## KIT Mast/stem cell growth factor receptor Kit in Bos taurus

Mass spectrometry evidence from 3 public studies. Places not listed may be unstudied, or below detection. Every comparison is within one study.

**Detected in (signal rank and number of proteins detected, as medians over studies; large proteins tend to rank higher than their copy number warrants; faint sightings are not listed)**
  vitreous humor: no. 620 of 1200 (1 study)
  blastocyst: no. 1200 of 2000 (1 study)

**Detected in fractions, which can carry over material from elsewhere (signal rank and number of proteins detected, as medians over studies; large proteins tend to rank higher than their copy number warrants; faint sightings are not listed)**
  rod outer segments, membranes: no. 790 of 2900 (1 study)